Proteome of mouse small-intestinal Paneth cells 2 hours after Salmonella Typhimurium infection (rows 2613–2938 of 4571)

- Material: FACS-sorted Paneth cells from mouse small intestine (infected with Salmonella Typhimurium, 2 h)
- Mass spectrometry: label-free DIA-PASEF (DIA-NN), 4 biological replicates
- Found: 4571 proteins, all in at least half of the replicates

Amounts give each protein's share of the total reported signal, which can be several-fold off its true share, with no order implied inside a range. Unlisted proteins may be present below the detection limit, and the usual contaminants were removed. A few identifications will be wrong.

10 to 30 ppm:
Aak1 (AP2-associated protein kinase 1) [Q3UHJ0]; Acox2 (Peroxisomal acyl-coenzyme A oxidase 2) [Q9QXD1]; Acsf3 (Malonate--CoA ligase ACSF3, mitochondrial) [Q3URE1]; Adam10 (Disintegrin and metalloproteinase domain-containing protein 10) [O35598]; Add3 (Gamma-adducin) [Q9QYB5]; Akap13 (A-kinase anchor protein 13) [E9Q394]; Akt1 (RAC-alpha serine/threonine-protein kinase) [P31750]; Aldh4a1 (Delta-1-pyrroline-5-carboxylate dehydrogenase, mitochondrial) [Q8CHT0]; Alg3 (Dol-P-Man:Man(5)GlcNAc(2)-PP-Dol alpha-1,3-mannosyltransferase) [Q8K2A8]; Alkbh5 (RNA demethylase ALKBH5) [Q3TSG4]; Anp32e (Acidic leucine-rich nuclear phosphoprotein 32 family member E) [P97822].
Ap2a1 (AP-2 complex subunit alpha-1) [P17426]; Arhgef10l (Rho guanine nucleotide exchange factor 10-like protein) [A2AWP8]; Armc1 (Armadillo repeat-containing protein 1) [Q9D7A8]; Armc8 (Armadillo repeat-containing protein 8) [Q9DBR3]; Armcx3 (Armadillo repeat-containing X-linked protein 3) [Q8BHS6]; Atm (Serine-protein kinase ATM) [Q62388]; Atxn3 (Ataxin-3) [Q9CVD2]; B3gnt3 (N-acetyllactosaminide beta-1,3-N-acetylglucosaminyltransferase 3) [Q5JCS9]; Bckdha (2-oxoisovalerate dehydrogenase subunit alpha, mitochondrial) [P50136]; Bcl7b (B-cell CLL/lymphoma 7 protein family member B) [Q921K9]; Blmh (Bleomycin hydrolase) [Q8R016].
Bop1 (Ribosome biogenesis protein BOP1) [P97452]; Bpgm (Bisphosphoglycerate mutase) [P15327]; Bspry (B box and SPRY domain-containing protein) [Q80YW5]; Capg (Macrophage-capping protein) [P24452]; Capn5 (Calpain-5) [O08688]; Carmil1 (F-actin-uncapping protein LRRC16A) [Q6EDY6]; Cbfb (Core-binding factor subunit beta) [Q08024]; Cc2d1a (Coiled-coil and C2 domain-containing protein 1A) [Q8K1A6]; Cc2d1b (Coiled-coil and C2 domain-containing protein 1B) [Q8BRN9]; Cd2bp2 (CD2 antigen cytoplasmic tail-binding protein 2) [Q9CWK3]; Cdk5 (Cyclin-dependent kinase 5) [P49615].
Cdx2 (Homeobox protein CDX-2) [P43241]; Ces2e (Pyrethroid hydrolase Ces2e) [Q8BK48]; Cfb (Complement factor B) [P04186]; Cggbp1 (CGG triplet repeat-binding protein 1) [Q8BHG9]; Chd8 (Chromodomain-helicase-DNA-binding protein 8) [Q09XV5]; Chmp2b (Charged multivesicular body protein 2b) [Q8BJF9]; Chmp3 (Charged multivesicular body protein 3) [Q9CQ10]; Ciao2a (Cytosolic iron-sulfur assembly component 2A) [Q9DCL2]; Ciapin1 (Anamorsin) [Q8WTY4]; Cisd3 (CDGSH iron-sulfur domain-containing protein 3, mitochondrial) [B1AR13]; Clca3a1 (Calcium-activated chloride channel regulator 3A-1) [Q9QX15].
Clk3 (Dual specificity protein kinase CLK3) [O35492]; Cluh (Clustered mitochondria protein homolog) [Q5SW19]; Cmpk2 (UMP-CMP kinase 2, mitochondrial) [Q3U5Q7]; Cnot3 (CCR4-NOT transcription complex subunit 3) [Q8K0V4]; Cnot8 (CCR4-NOT transcription complex subunit 8) [Q9D8X5]; Cnot9 (CCR4-NOT transcription complex subunit 9) [Q9JKY0]; Coa6 (Cytochrome c oxidase assembly factor 6 homolog) [Q8BGD8]; Cox7a2l (Cytochrome c oxidase subunit 7A2-like, mitochondrial) [Q61387]; Cpsf1 (Cleavage and polyadenylation specificity factor subunit 1) [Q9EPU4]; Cpsf2 (Cleavage and polyadenylation specificity factor subunit 2) [O35218]; Cpsf3 (Cleavage and polyadenylation specificity factor subunit 3) [Q9QXK7].
Cracr2a (EF-hand calcium-binding domain-containing protein 4B) [Q3UP38]; Csrp2 (Cysteine and glycine-rich protein 2) [P97314]; Ctu1 (Cytoplasmic tRNA 2-thiolation protein 1) [Q99J10]; Cul2 (Cullin-2) [Q9D4H8]; Cwc22 (Pre-mRNA-splicing factor CWC22 homolog) [Q8C5N3]; Cxadr (Coxsackievirus and adenovirus receptor homolog) [P97792]; Cystm1 (Cysteine-rich and transmembrane domain-containing protein 1) [Q8K353]; Dag1 (Dystroglycan 1) [Q62165]; Dcaf7 (DDB1- and CUL4-associated factor 7) [P61963]; Ddx18 (ATP-dependent RNA helicase DDX18) [Q8K363]; Deptor (DEP domain-containing mTOR-interacting protein) [Q570Y9].
Dera (Deoxyribose-phosphate aldolase) [Q91YP3]; Derl2 (Derlin-2) [Q8BNI4]; Dglucy (D-glutamate cyclase, mitochondrial) [Q8BH86]; Dnajc5 (DnaJ homolog subfamily C member 5) [P60904]; dnaK (Chaperone protein DnaK) [Q56073] from Salmonella enterica; Dnmt1 (DNA (cytosine-5)-methyltransferase 1) [P13864]; Dnmt3a (DNA (cytosine-5)-methyltransferase 3A) [O88508]; Dpf2 (Zinc finger protein ubi-d4) [Q61103]; Eif4g3 (Eukaryotic translation initiation factor 4 gamma 3) [Q80XI3]; Elmo3 (Engulfment and cell motility protein 3) [Q8BYZ7]; Elp2 (Elongator complex protein 2) [Q91WG4].
Emd (Emerin) [O08579]; Epb41l5 (Band 4.1-like protein 5) [Q8BGS1]; Eps8 (Epidermal growth factor receptor kinase substrate 8) [Q08509]; Ergic3 (Endoplasmic reticulum-Golgi intermediate compartment protein 3) [Q9CQE7]; Esrp2 (Epithelial splicing regulatory protein 2) [Q8K0G8]; Esyt2 (Extended synaptotagmin-2) [Q3TZZ7]; Ethe1 (Persulfide dioxygenase ETHE1, mitochondrial) [Q9DCM0]; Exoc1 (Exocyst complex component 1) [Q8R3S6]; Exoc7 (Exocyst complex component 7) [O35250]; Exosc10 (Exosome complex component 10) [P56960]; Exosc2 (Exosome complex component RRP4) [Q8VBV3].
Exosc8 (Exosome complex component RRP43) [Q9D753]; Fam234a (Protein FAM234A) [Q8C0Z1]; Fam241b (Protein FAM241B) [Q9D882]; Fam3a (Protein FAM3A) [Q9D8T0]; Fam3c (Protein FAM3C) [Q91VU0]; Fbln1 (Fibulin-1) [Q08879]; Fbxo22 (F-box only protein 22) [Q78JE5]; Fcf1 (rRNA-processing protein FCF1 homolog) [Q9CTH6]; Fdxr (NADPH:adrenodoxin oxidoreductase, mitochondrial) [Q61578]; Fech (Ferrochelatase, mitochondrial) [P22315]; Fkbp8 (Peptidyl-prolyl cis-trans isomerase FKBP8) [O35465].
Fmo4 (Dimethylaniline monooxygenase [N-oxide-forming] 4) [Q8VHG0]; Fmo5 (Flavin-containing monooxygenase 5) [P97872]; Frg1 (Protein FRG1) [P97376]; Fsd1l (FSD1-like protein) [Q8BYN5]; Fto (Alpha-ketoglutarate-dependent dioxygenase FTO) [Q8BGW1]; Fxr2 (RNA-binding protein FXR2) [Q9WVR4]; Gabarapl2 (Gamma-aminobutyric acid receptor-associated protein-like 2) [P60521]; Galnt1 (Polypeptide N-acetylgalactosaminyltransferase 1) [O08912]; Gba1 (Lysosomal acid glucosylceramidase) [P17439]; Gfm2 (Ribosome-releasing factor 2, mitochondrial) [Q8R2Q4]; Gga1 (ADP-ribosylation factor-binding protein GGA1) [Q8R0H9].
Ghitm (Growth hormone-inducible transmembrane protein) [Q91VC9]; Gnl3 (Guanine nucleotide-binding protein-like 3) [Q8CI11]; Gpr89 (Golgi pH regulator) [Q8BS95]; Grcc10 (Protein C10) [O35127]; Grn (Progranulin) [P28798]; Gsk3b (Glycogen synthase kinase-3 beta) [Q9WV60]; Gstk1 (Glutathione S-transferase kappa 1) [Q9DCM2]; Gtf2f2 (General transcription factor IIF subunit 2) [Q8R0A0]; Gtf3c1 (General transcription factor 3C polypeptide 1) [Q8K284]; Hectd1 (E3 ubiquitin-protein ligase HECTD1) [Q69ZR2]; Hexa (Beta-hexosaminidase subunit alpha) [P29416].
Hexim1 (Protein HEXIM1) [Q8R409]; Hgfac (Hepatocyte growth factor activator serine protease) [Q9R098]; Hk1 (Hexokinase-1) [P17710]; Hmbs (Porphobilinogen deaminase) [P22907]; Hspa4l (Heat shock 70 kDa protein 4L) [P48722]; Htatsf1 (17S U2 SnRNP complex component HTATSF1) [Q8BGC0]; Iap (IgE-binding protein) [P03975]; Ifi35 (Interferon-induced 35 kDa protein homolog) [Q9D8C4]; Ifrd1 (Interferon-related developmental regulator 1) [P19182]; Ik (Protein Red) [Q9Z1M8]; Ints6 (Integrator complex subunit 6) [Q6PCM2].
Itsn2 (Intersectin-2) [Q9Z0R6]; Iws1 (Protein IWS1 homolog) [Q8C1D8]; Kif2a (Kinesin-like protein KIF2A) [P28740]; Kpna1 (Importin subunit alpha-5) [Q60960]; Kti12 (Protein KTI12 homolog) [Q9D1R2]; Kyat1 (Kynurenine--oxoglutarate transaminase 1) [Q8BTY1]; Lamtor1 (Ragulator complex protein LAMTOR1) [Q9CQ22]; Lars2 (Probable leucine--tRNA ligase, mitochondrial) [Q8VDC0]; Lats1 (Serine/threonine-protein kinase LATS1) [Q8BYR2]; Lrrc40 (Leucine-rich repeat-containing protein 40) [Q9CRC8]; Lrrfip1 (Leucine-rich repeat flightless-interacting protein 1) [Q3UZ39].
Ltv1 (Protein LTV1 homolog) [Q6NSQ7]; Luc7l (Putative RNA-binding protein Luc7-like 1) [Q9CYI4]; Lyar (Cell growth-regulating nucleolar protein) [Q08288]; Macf1 (Microtubule-actin cross-linking factor 1, isoforms 1/2/3/4) [Q9QXZ0]; Man2b1 (Lysosomal alpha-mannosidase) [O09159]; Mansc1 (MANSC domain-containing protein 1) [Q9CR33]; Map1s (Microtubule-associated protein 1S) [Q8C052]; Mfn1 (Mitofusin-1) [Q811U4]; Mfsd10 (Major facilitator superfamily domain-containing protein 10) [Q9D2V8]; Mfsd6 (Major facilitator superfamily domain-containing protein 6) [Q8CBH5]; Mgat3 (Beta-1,4-mannosyl-glycoprotein 4-beta-N-acetylglucosaminyltransferase) [Q10470].
Mios (GATOR2 complex protein MIOS) [Q8VE19]; Mpc2 (Mitochondrial pyruvate carrier 2) [Q9D023]; Mrpl24 (Large ribosomal subunit protein uL24m) [Q9CQ06]; Mrps10 (Small ribosomal subunit protein uS10m) [Q80ZK0]; Mrps23 (Small ribosomal subunit protein mS23) [Q8VE22]; Mrps27 (Small ribosomal subunit protein mS27) [Q8BK72]; Mrps31 (Small ribosomal subunit protein mS31) [Q61733]; Mrps6 (Small ribosomal subunit protein bS6m) [P58064]; Mrto4 (mRNA turnover protein 4 homolog) [Q9D0I8]; Msh2 (DNA mismatch repair protein Msh2) [P43247]; Msh6 (DNA mismatch repair protein Msh6) [P54276].
Msi2 (RNA-binding protein Musashi homolog 2) [Q920Q6]; Myo18a (Unconventional myosin-XVIIIa) [Q9JMH9]; Myo1e (Unconventional myosin-Ie) [E9Q634]; Naa30 (N-alpha-acetyltransferase 30) [Q8CES0]; Nap1l1 (Nucleosome assembly protein 1-like 1) [P28656]; Ndufaf3 (NADH dehydrogenase [ubiquinone] 1 alpha subcomplex assembly factor 3) [Q9JKL4]; Ndufaf4 (NADH dehydrogenase [ubiquinone] 1 alpha subcomplex assembly factor 4) [Q9D1H6]; Ndufb6 (NADH dehydrogenase [ubiquinone] 1 beta subcomplex subunit 6) [Q3UIU2]; Nemp1 (Nuclear envelope integral membrane protein 1) [Q6ZQE4]; Nenf (Neudesin) [Q9CQ45]; Nfs1 (Cysteine desulfurase) [Q9Z1J3].
Nif3l1 (NIF3-like protein 1) [Q9EQ80]; Nipsnap3b (Protein NipSnap homolog 3B) [Q9CQE1]; Nit2 (Omega-amidase NIT2) [Q9JHW2]; Nkiras2 (NF-kappa-B inhibitor-interacting Ras-like protein 2) [Q9CR56]; Nme3 (Nucleoside diphosphate kinase 3) [Q9WV85]; Nmnat3 (Nicotinamide/nicotinic acid mononucleotide adenylyltransferase 3) [Q99JR6]; Nob1 (RNA-binding protein NOB1) [Q8BW10]; Npm3 (Nucleoplasmin-3) [Q9CPP0]; Nup107 (Nuclear pore complex protein Nup107) [Q8BH74]; Nup88 (Nuclear pore complex protein Nup88) [Q8CEC0]; Oga (Protein O-GlcNAcase) [Q9EQQ9].
Ogt (UDP-N-acetylglucosamine--peptide N-acetylglucosaminyltransferase 110 kDa subunit) [Q8CGY8]; Oxa1l (Mitochondrial inner membrane protein OXA1L) [Q8BGA9]; Oxsm (3-oxoacyl-[acyl-carrier-protein] synthase, mitochondrial) [Q9D404]; Pafah2 (Platelet-activating factor acetylhydrolase 2, cytoplasmic) [Q8VDG7]; Paics (Bifunctional phosphoribosylaminoimidazole carboxylase/phosphoribosylaminoimidazole succinocarboxamide synthetase) [Q9DCL9]; Pak1ip1 (p21-activated protein kinase-interacting protein 1) [Q9DCE5]; Pam16 (Mitochondrial import inner membrane translocase subunit TIM16) [Q9CQV1]; Parva (Alpha-parvin) [Q9EPC1]; Pbdc1 (Protein PBDC1) [Q9D0B6]; Pbxip1 (Pre-B-cell leukemia transcription factor-interacting protein 1) [Q3TVI8]; Pcyox1 (Prenylcysteine oxidase 1) [Q9CQF9].
Pde4dip (Myomegalin) [Q80YT7]; Pdhx (Pyruvate dehydrogenase protein X component, mitochondrial) [Q8BKZ9]; Pex1 (Peroxisomal ATPase PEX1) [Q5BL07]; Pfkp (ATP-dependent 6-phosphofructokinase, platelet type) [Q9WUA3]; Pithd1 (PITH domain-containing protein 1) [Q8BWR2]; Pkp3 (Plakophilin-3) [Q9QY23]; Pls3 (Plastin-3) [Q99K51]; Plxnb2 (Plexin-B2) [B2RXS4]; Pnkp (Bifunctional polynucleotide phosphatase/kinase) [Q9JLV6]; Pno1 (RNA-binding protein PNO1) [Q9CPS7]; Poldip2 (Polymerase delta-interacting protein 2) [Q91VA6].
Polr2h (DNA-directed RNA polymerases I, II, and III subunit RPABC3) [Q923G2]; Polr2l (DNA-directed RNA polymerases I, II, and III subunit RPABC5) [P62876]; Polr3d (DNA-directed RNA polymerase III subunit RPC4) [Q91WD1]; Pop7 (Ribonuclease P protein subunit p20) [Q9DCH2]; Ppie (Peptidyl-prolyl cis-trans isomerase E) [Q9QZH3]; Ppih (Peptidyl-prolyl cis-trans isomerase H) [Q9D868]; Ppp1r21 (Protein phosphatase 1 regulatory subunit 21) [Q3TDD9]; Prkrip1 (PRKR-interacting protein 1) [Q9CWV6]; Psmb8 (Proteasome subunit beta type-8) [P28063]; Psmd10 (26S proteasome non-ATPase regulatory subunit 10) [Q9Z2X2]; Ptgr3 (Prostaglandin reductase-3) [Q8BGC4].
Ptk2b (Protein-tyrosine kinase 2-beta) [Q9QVP9]; Pttg1ip (Pituitary tumor-transforming gene 1 protein-interacting protein) [Q8R143]; Pygl (Glycogen phosphorylase, liver form) [Q9ET01]; Qpctl (Glutaminyl-peptide cyclotransferase-like protein) [Q8BH73]; Rab24 (Ras-related protein Rab-24) [P35290]; Rab3c (Ras-related protein Rab-3C) [P62823]; Rabgap1 (Rab GTPase-activating protein 1) [A2AWA9]; Rad21 (Double-strand-break repair protein rad21 homolog) [Q61550]; Ramac (RNA guanine-N7 methyltransferase activating subunit) [Q9CQY2]; Rassf6 (Ras association domain-containing protein 6) [Q80UQ2]; Rbm12 (RNA-binding protein 12) [Q8R4X3].
Rbm26 (RNA-binding protein 26) [Q6NZN0]; Rbm28 (RNA-binding protein 28) [Q8CGC6]; Rbm7 (RNA-binding protein 7) [Q9CQT2]; Rcn2 (Reticulocalbin-2) [Q8BP92]; Reep3 (Receptor expression-enhancing protein 3) [Q99KK1]; Relch (RAB11-binding protein RELCH) [Q148V7]; Reps1 (RalBP1-associated Eps domain-containing protein 1) [O54916]; Rfc4 (Replication factor C subunit 4) [Q99J62]; Rhbdd1 (Rhomboid-related protein 4) [Q8BHC7]; Ripk3 (Receptor-interacting serine/threonine-protein kinase 3) [Q9QZL0]; Rnf170 (E3 ubiquitin-protein ligase RNF170) [Q8CBG9].
Rpf2 (Ribosome production factor 2 homolog) [Q9JJ80]; Rrp12 (RRP12-like protein) [Q6P5B0]; Rsrc2 (Arginine/serine-rich coiled-coil protein 2) [A2RTL5]; Sap30bp (SAP30-binding protein) [Q02614]; Scyl2 (SCY1-like protein 2) [Q8CFE4]; Sec16b (Protein transport protein Sec16B) [Q91XT4]; Septin5 (Septin-5) [Q9Z2Q6]; Sin3a (Paired amphipathic helix protein Sin3a) [Q60520]; Slain2 (SLAIN motif-containing protein 2) [Q8CI08]; Slc30a6 (Zinc transporter 6) [Q8BJM5]; Slc30a7 (Zinc transporter 7) [Q9JKN1].
Slc38a1 (Sodium-coupled neutral amino acid symporter 1) [Q8K2P7]; Slc44a3 (Choline transporter-like protein 3) [Q921V7]; Slirp (SRA stem-loop-interacting RNA-binding protein, mitochondrial) [Q9D8T7]; Smad4 (Mothers against decapentaplegic homolog 4) [P97471]; Smap2 (Stromal membrane-associated protein 2) [Q7TN29]; Smc4 (Structural maintenance of chromosomes protein 4) [Q8CG47]; Smyd3 (Histone-lysine N-methyltransferase SMYD3) [Q9CWR2]; Snx6 (Sorting nexin-6) [Q6P8X1]; Sorbs1 (Sorbin and SH3 domain-containing protein 1) [Q62417]; Sp1 (Transcription factor Sp1) [O89090]; Spag7 (Sperm-associated antigen 7) [Q7TNE3].
Spag9 (C-Jun-amino-terminal kinase-interacting protein 4) [Q58A65]; Srpk1 (SRSF protein kinase 1) [O70551]; St6galnac2 (Alpha-N-acetylgalactosaminide alpha-2,6-sialyltransferase 2) [P70277]; Stag1 (Cohesin subunit SA-1) [Q9D3E6]; Stam2 (Signal transducing adapter molecule 2) [O88811]; Stard3nl (STARD3 N-terminal-like protein) [Q9DCI3]; Stau1 (Double-stranded RNA-binding protein Staufen homolog 1) [Q9Z108]; Stx6 (Syntaxin-6) [Q9JKK1]; Stxbp6 (Syntaxin-binding protein 6) [Q8R3T5]; Surf1 (Surfeit locus protein 1) [P09925]; Sytl2 (Synaptotagmin-like protein 2) [Q99N50].
Tapbpl (Tapasin-related protein) [Q8VD31]; Tbl1xr1 (F-box-like/WD repeat-containing protein TBL1XR1) [Q8BHJ5]; Tfrc (Transferrin receptor protein 1) [Q62351]; Thoc1 (THO complex subunit 1) [Q8R3N6]; Thoc5 (THO complex subunit 5 homolog) [Q8BKT7]; Thoc6 (THO complex subunit 6 homolog) [Q5U4D9]; Timm23 (Mitochondrial import inner membrane translocase subunit Tim23) [Q9WTQ8]; Timm44 (Mitochondrial import inner membrane translocase subunit TIM44) [O35857]; Tmem65 (Transmembrane protein 65) [Q4VAE3]; Tmem87a (Transmembrane protein 87A) [Q8BXN9]; Tmf1 (TATA element modulatory factor) [B9EKI3].
Tmlhe (Trimethyllysine dioxygenase, mitochondrial) [Q91ZE0]; Tmt1b (Thiol S-methyltransferase TMT1B) [Q9DD20]; Tmub1 (Transmembrane and ubiquitin-like domain-containing protein 1) [Q9JMG3]; Tnpo3 (Transportin-3) [Q6P2B1]; Tollip (Toll-interacting protein) [Q9QZ06]; Tor1aip1 (Torsin-1A-interacting protein 1) [Q921T2]; Trmt1l (tRNA (guanine(27)-N(2))-dimethyltransferase) [A2RSY6]; Trp53i11 (Tumor protein p53-inducible protein 11) [Q4QQM4]; Tsn (Translin) [Q62348]; Tut7 (Terminal uridylyltransferase 7) [Q5BLK4]; Uaca (Uveal autoantigen with coiled-coil domains and ankyrin repeats) [Q8CGB3].
Ube2r2 (Ubiquitin-conjugating enzyme E2 R2) [Q6ZWZ2]; Ubr2 (E3 ubiquitin-protein ligase UBR2) [Q6WKZ8]; Upf2 (Regulator of nonsense transcripts 2) [A2AT37]; Uprt (Uracil phosphoribosyltransferase homolog) [B1AVZ0]; Usp10 (Ubiquitin carboxyl-terminal hydrolase 10) [P52479]; Usp16 (Ubiquitin carboxyl-terminal hydrolase 16) [Q99LG0]; Usp4 (Ubiquitin carboxyl-terminal hydrolase 4) [P35123]; Vmac (Vimentin-type intermediate filament-associated coiled-coil protein) [Q8BP01]; Vps50 (Syndetin) [Q8CI71]; Wdfy1 (WD repeat and FYVE domain-containing protein 1) [E9Q4P1]; Wdr13 (WD repeat-containing protein 13) [Q91V09].
Wdr37 (WD repeat-containing protein 37) [Q8CBE3]; Wdr43 (WD repeat-containing protein 43) [Q6ZQL4]; Wipf2 (WAS/WASL-interacting protein family member 2) [Q6PEV3]; Wipi2 (WD repeat domain phosphoinositide-interacting protein 2) [Q80W47]; Wls (Protein wntless homolog) [Q6DID7]; Wrnip1 (ATPase WRNIP1) [Q91XU0]; Xpo4 (Exportin-4) [Q9ESJ0]; Xpo5 (Exportin-5) [Q924C1]; Xrcc1 (DNA repair protein XRCC1) [Q60596]; Xrcc5 (X-ray repair cross-complementing protein 5) [P27641]; Xylb (Xylulose kinase) [Q3TNA1].
Zc3h11a (Zinc finger CCCH domain-containing protein 11A) [Q6NZF1]; Zfand6 (AN1-type zinc finger protein 6) [Q9DCH6]; Zfr (Zinc finger RNA-binding protein) [O88532]; Znf330 (Zinc finger protein 330) [Q922H9]; Znf598 (E3 ubiquitin-protein ligase ZNF598) [Q80YR4]; Znrd2 (Protein ZNRD2) [P56873]; Zzef1 (Zinc finger ZZ-type and EF-hand domain-containing protein 1) [Q5SSH7].